LAD1 – Ladinin 1, Bos taurus

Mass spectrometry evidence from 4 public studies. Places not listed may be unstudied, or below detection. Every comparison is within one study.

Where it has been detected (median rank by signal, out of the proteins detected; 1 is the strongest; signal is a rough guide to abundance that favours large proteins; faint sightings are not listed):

• MDBK cells; no. 130 of 3100 (1 study)
• MDBK cells (Bos taurus with Caprine alphaherpesvirus 1); no. 150 of 3100 (1 study)
• rumen epithelium; no. 220 of 3000 (1 study)
• kidney; no. 380 of 5200 (1 study)
• blastocyst; no. 1500 of 2300 (1 study)